== Pseudomonas aeruginosa PA14_58820, FAD/FMN-containing dehydrogenase ==

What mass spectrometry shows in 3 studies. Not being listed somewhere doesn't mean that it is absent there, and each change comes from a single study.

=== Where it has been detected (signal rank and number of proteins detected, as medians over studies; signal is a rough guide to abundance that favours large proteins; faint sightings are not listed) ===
• cultured cells; rank 1400 of 2600 (3 studies, 1100 to 1600)

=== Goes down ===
• 24 h carbon starvation (after nitrogen starvation) vs 48 h nitrogen starvation — Pseudomonas aeruginosa UCBPP-PA14 cells in MOPS minimal medium — 1.8× (n=4)
• nutrient-replete growth vs 48 h nitrogen starvation — Pseudomonas aeruginosa UCBPP-PA14 cells in MOPS minimal medium — 2.5× (n=4)